**Drosophila melanogaster Mocs2B – Molybdopterin synthase catalytic subunit**

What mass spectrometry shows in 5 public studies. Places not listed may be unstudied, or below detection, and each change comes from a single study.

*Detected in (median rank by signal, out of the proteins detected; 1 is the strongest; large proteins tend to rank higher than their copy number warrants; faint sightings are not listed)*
preblastoderm embryo extract: no. 1500 of 2500 (1 study)
testis: no. 3900 of 5700 (1 study)

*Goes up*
dissected guts of adult female Drosophila melanogaster | P. entomophila infection (16 h) vs uninfected | 1.8x (n=5)

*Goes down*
Drosophila S2R+ cells | Fl(2)d knockdown vs lacZ control knockdown | 2.9x (n=4)

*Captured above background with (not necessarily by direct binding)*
nuclear extracts of Drosophila S2 cells | hangover-FLAG anti-FLAG IP vs untagged control anti-FLAG IP | 4x (n=3)
nuclear extracts of Drosophila S2 cells | hangover-GFP anti-GFP IP vs untagged control anti-GFP IP | quantified only in hangover-GFP IP (n=3)